## Glycine max LOC100804524 – non-specific serine/threonine protein kinase

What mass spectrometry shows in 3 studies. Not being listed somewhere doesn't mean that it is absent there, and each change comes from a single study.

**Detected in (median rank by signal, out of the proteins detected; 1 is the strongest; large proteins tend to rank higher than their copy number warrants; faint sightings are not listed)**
* radicle  #1200 of 3100 (1 study)
* root  #1700 of 5500 (1 study)
* leaf  #2900 of 7200 (1 study)

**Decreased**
* 50 mM CaCl2 vs water — radicles of germinating soybean seeds — 2.5-fold (n=3)